**Urine proteome of healthy living kidney donors before donation (human) [1-322 of 966]**

Second-morning midstream urine was collected from living kidney donors before they gave a kidney for transplantation. Whole urine, without fractionation, was digested and analysed by label-free data-independent mass spectrometry. Urine proteins come both from plasma filtered at the glomerulus and from cells and secretions along the nephron and urinary tract.

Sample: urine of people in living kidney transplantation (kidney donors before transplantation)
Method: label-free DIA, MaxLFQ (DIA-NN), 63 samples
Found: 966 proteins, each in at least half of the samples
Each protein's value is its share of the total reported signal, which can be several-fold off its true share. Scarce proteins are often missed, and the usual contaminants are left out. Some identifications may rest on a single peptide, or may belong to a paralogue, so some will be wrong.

1. UMOD	300000 ppm
2. AMBP	160000 ppm
3. ALB	130000 ppm
4. KNG1	27000 ppm
5. ORM1	21000 ppm
6. IGHG1	19000 ppm
7. IGHA1	16000 ppm
8. RNASE1	15000 ppm
9. SPP1	14000 ppm
10. PTGDS	10000 ppm
11. CD44	9700 ppm
12. PGA4/PGA3/PGA5	8700 ppm
13. EGF	7100 ppm
14. PIGR	6700 ppm
15. AMY2A	6700 ppm
16. IGHG2	6300 ppm
17. LAMP2	5700 ppm
18. HPX	5200 ppm
19. LGALS3BP	5200 ppm
20. RNASE2	5000 ppm
21. IGKC	4800 ppm
22. SERPINA5	4800 ppm
23. F2	4800 ppm
24. TF	4500 ppm
25. SERPINA1	4200 ppm
26. PROCR	4200 ppm
27. ITIH4	4100 ppm
28. SERPING1	3900 ppm
29. SERPINA3	3500 ppm
30. IGKV3-20	3400 ppm
31. ORM2	3300 ppm
32. AXL	3100 ppm
33. CD55	3100 ppm
34. CD14	3100 ppm
35. CDH1	3000 ppm
36. LYVE1	3000 ppm
37. AZGP1	3000 ppm
38. IGKV3-7	2900 ppm
39. CD59	2700 ppm
40. REG1A	2600 ppm
41. LRP2	2500 ppm
42. LAMP1	2500 ppm
43. PSCA	2100 ppm
44. CADM4	2000 ppm
45. VASN	1900 ppm
46. COL6A1	1900 ppm
47. ANPEP	1800 ppm
48. IGHV1-2	1800 ppm
49. CUBN	1800 ppm
50. A1BG	1600 ppm
51. CLU	1500 ppm
52. PRG2	1500 ppm
53. IGHV1-69D/IGHV1-3/IGHV1-69/…	1500 ppm
54. EFEMP1	1500 ppm
55. IGFBP7	1500 ppm
56. CP	1400 ppm
57. IGHM	1400 ppm
58. MGAM	1400 ppm
59. AMY1A	1400 ppm
60. LTF	1300 ppm
61. COL15A1	1300 ppm
62. IGLC2/IGLC3	1300 ppm
63. LMAN2	1300 ppm
64. GAA	1300 ppm
65. HSPG2	1200 ppm
66. UBB/UBC/RPS27A/…	1200 ppm
67. HP	1100 ppm
68. APOD	1100 ppm
69. CTBS	1100 ppm
70. PROZ	1000 ppm
71. GNS	1000 ppm
72. ASAH1	1000 ppm
73. IGHV3-15	1000 ppm
74. ACP2	990 ppm
75. TK2	980 ppm
76. MASP2	970 ppm
77. DNASE1	950 ppm
78. ANGPTL2	930 ppm
79. PIK3IP1	920 ppm
80. FGA	920 ppm
81. SERPINA6	920 ppm
82. ATRN	900 ppm
83. FABP5	890 ppm
84. IGHG4	880 ppm
85. ICOSLG	880 ppm
86. GSN	870 ppm
87. MUC1	860 ppm
88. RBP4	860 ppm
89. DPEP1	850 ppm
90. IGLL5	810 ppm
91. IGKV2D-29	810 ppm
92. PODXL	810 ppm
93. IGHV3-7	790 ppm
94. FOLR1	790 ppm
95. MXRA8	740 ppm
96. ACP3	740 ppm
97. ACTB/ACTG1	730 ppm
98. GPRC5B	720 ppm
99. NAGLU	690 ppm
100. GPRC5C	670 ppm
101. AMY2B	660 ppm
102. SIRPA	640 ppm
103. GGT1	630 ppm
104. CPVL	630 ppm
105. CFI	610 ppm
106. H2AZ1/H2AZ2	590 ppm
107. ROBO4	580 ppm
108. ANXA1	580 ppm
109. IGKV3D-11/IGKV3-11	580 ppm
110. CPQ	580 ppm
111. NID1	560 ppm
112. DPP4	550 ppm
113. GC	540 ppm
114. PI16	530 ppm
115. SECTM1	520 ppm
116. IGHV6-1	510 ppm
117. ANXA2	510 ppm
118. SERPINA7	510 ppm
119. IGHV4-61/IGHV4-39/IGHV4-59/…	500 ppm
120. FN1	500 ppm
121. CPN2	480 ppm
122. CNTFR	480 ppm
123. CTSD	470 ppm
124. APOA1	470 ppm
125. CEL	470 ppm
126. H2BC12/H2BC12L/H2BC5/…	470 ppm
127. CEACAM8	460 ppm
128. H4C1	460 ppm
129. APOE	450 ppm
130. CFB	450 ppm
131. ANXA5	440 ppm
132. MAN1A1	440 ppm
133. SERPINC1	440 ppm
134. ACE	430 ppm
135. ZG16B	420 ppm
136. IGHA2	410 ppm
137. QSOX1	410 ppm
138. OPCML	410 ppm
139. NECTIN2	400 ppm
140. BTD	400 ppm
141. MMRN2	400 ppm
142. CTSZ	390 ppm
143. DSC2	390 ppm
144. IGKV3D-20	380 ppm
145. APOH	380 ppm
146. CPM	380 ppm
147. QPCT	380 ppm
148. C3	370 ppm
149. MME	370 ppm
150. CTSC	370 ppm
151. PVR	370 ppm
152. GUSB	360 ppm
153. VTN	360 ppm
154. LDHB	360 ppm
155. C1RL	350 ppm
156. AGT	350 ppm
157. FCGR3A	350 ppm
158. MSN	350 ppm
159. EEF1A1/EEF1A1P5	350 ppm
160. CDH2	340 ppm
161. FBLN1	340 ppm
162. PGLYRP2	340 ppm
163. DPT	340 ppm
164. CNTN1	340 ppm
165. GP6	330 ppm
166. PLD3	330 ppm
167. PKM	330 ppm
168. GINM1	330 ppm
169. BHMT	330 ppm
170. SIAE	320 ppm
171. CD9	320 ppm
172. NPC2	320 ppm
173. CD84	310 ppm
174. BROX	300 ppm
175. AZU1	300 ppm
176. GLB1	290 ppm
177. SUSD2	290 ppm
178. IGHG3	290 ppm
179. NEU1	290 ppm
180. EZR	290 ppm
181. ANXA11	280 ppm
182. PRCP	280 ppm
183. FBLN5	280 ppm
184. CD63	280 ppm
185. IGKV3D-15	270 ppm
186. LPA	270 ppm
187. PDCD6IP	270 ppm
188. EPHB4	270 ppm
189. CHMP2A	260 ppm
190. C7	260 ppm
191. RAC2/RAC3/RAC1	260 ppm
192. RAB14	260 ppm
193. CILP	260 ppm
194. IGSF8	260 ppm
195. THY1	260 ppm
196. IGHV3-35	260 ppm
197. GAPDH	250 ppm
198. COL4A2	240 ppm
199. GGH	240 ppm
200. BTN2A1/BTN2A2	240 ppm
201. FCN2	240 ppm
202. XPNPEP2	240 ppm
203. PLG	240 ppm
204. SOD3	230 ppm
205. CDHR2	230 ppm
206. IST1	230 ppm
207. GOLM1	230 ppm
208. A2ML1	230 ppm
209. JAM3	230 ppm
210. CSPG4	230 ppm
211. RTN4RL2	230 ppm
212. PLBD2	230 ppm
213. SIRPB1	230 ppm
214. SERPINF2	220 ppm
215. CSF1	220 ppm
216. MDH1	220 ppm
217. A2M	220 ppm
218. STOM	220 ppm
219. APOA4	220 ppm
220. PAPPA2	210 ppm
221. SERPINB1	210 ppm
222. CD300LG	210 ppm
223. PLAU	210 ppm
224. HSPA8	210 ppm
225. CDH11	210 ppm
226. ANXA4	200 ppm
227. LRG1	200 ppm
228. IL6ST	200 ppm
229. SLC12A1	200 ppm
230. PPIB	200 ppm
231. MELTF	200 ppm
232. FBP1	200 ppm
233. C4B	200 ppm
234. ANTXR1	200 ppm
235. SLC44A2	190 ppm
236. ENPEP	190 ppm
237. LAIR1	190 ppm
238. FCGBP	190 ppm
239. CDHR5	190 ppm
240. CHMP1B	180 ppm
241. IGKV1-5	180 ppm
242. CLEC14A	180 ppm
243. HGFAC	180 ppm
244. FUCA1	180 ppm
245. ANXA3	180 ppm
246. C4A	180 ppm
247. F11	170 ppm
248. DDR1	170 ppm
249. GSTA1/GSTA2	170 ppm
250. PGK1	170 ppm
251. AOC1	170 ppm
252. MPO	170 ppm
253. AGRN	170 ppm
254. PTPRS	170 ppm
255. ALDOB	160 ppm
256. PGLYRP1	160 ppm
257. EPHB3	160 ppm
258. GNAS	160 ppm
259. KRT19	160 ppm
260. HEXA	160 ppm
261. SDCBP	160 ppm
262. HMCN1	160 ppm
263. AFM	160 ppm
264. NAPSA	160 ppm
265. VPS4A	160 ppm
266. ASS1	160 ppm
267. S100A8	150 ppm
268. OSCAR	150 ppm
269. CD248	150 ppm
270. PTPRJ	150 ppm
271. CA1	150 ppm
272. TFF2	150 ppm
273. HBA1	150 ppm
274. IGHV5-10-1	150 ppm
275. ITIH2	150 ppm
276. LYZ	150 ppm
277. IDH1	140 ppm
278. GNB1	140 ppm
279. YWHAZ	140 ppm
280. CNDP2	140 ppm
281. SH3BGRL3	140 ppm
282. IFNAR2	140 ppm
283. CHL1	140 ppm
284. SERPINA4	140 ppm
285. RAB10	140 ppm
286. HBB	140 ppm
287. MCAM	140 ppm
288. AHSG	140 ppm
289. KLK1	140 ppm
290. EPHA1	140 ppm
291. TNFRSF1A	130 ppm
292. VNN1	130 ppm
293. APP	130 ppm
294. ACAN	130 ppm
295. CADM1	130 ppm
296. AQP2	130 ppm
297. DPP7	130 ppm
298. ROR1	130 ppm
299. FREM2	130 ppm
300. RAP1A	130 ppm
301. CD177	130 ppm
302. SELENBP1	130 ppm
303. SPINT1	130 ppm
304. MAN2B2	130 ppm
305. IGHV3-72	120 ppm
306. COL18A1	120 ppm
307. TPM4	120 ppm
308. PRNP	120 ppm
309. SGSH	120 ppm
310. NCAM1	120 ppm
311. SDC4	120 ppm
312. AKR1C1	120 ppm
313. IGHV3-9/IGHV3-43D	120 ppm
314. MUC5B	120 ppm
315. NHLRC3	120 ppm
316. CTSB	120 ppm
317. CYSTM1	120 ppm
318. EPHA7	120 ppm
319. UTS2	120 ppm
320. RAB5B	110 ppm
321. GPNMB	110 ppm
322. CDH13	110 ppm

Uromodulin, which is made by the thick ascending limb of the loop of Henle, ranks first, followed by the plasma-derived proteins AMBP and albumin and by immunoglobulins. Proximal tubule brush-border and endocytic proteins such as megalin (LRP2), cubilin and aminopeptidase N are also present.